## PLEOSDRAFT_1111477 – HABP4_PAI-RBP1 domain-containing protein, Pleurotus ostreatus

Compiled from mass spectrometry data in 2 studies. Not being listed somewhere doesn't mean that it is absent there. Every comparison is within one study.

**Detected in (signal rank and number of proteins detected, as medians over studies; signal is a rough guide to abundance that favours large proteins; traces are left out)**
cultured cells — rank 750 of 3500 (2 studies, 510 to 990)

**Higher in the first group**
Pleurotus ostreatus mycelium grown in submerged culture | xylose only vs glucose only as carbon source | 2.3x (n=2)
Pleurotus ostreatus mycelium grown in submerged culture | 70% glucose/30% xylose vs glucose only as carbon source | 2.2x (n=2)
Pleurotus ostreatus mycelium grown in submerged culture | 30% glucose/70% xylose vs glucose only as carbon source | 1.9x (n=2)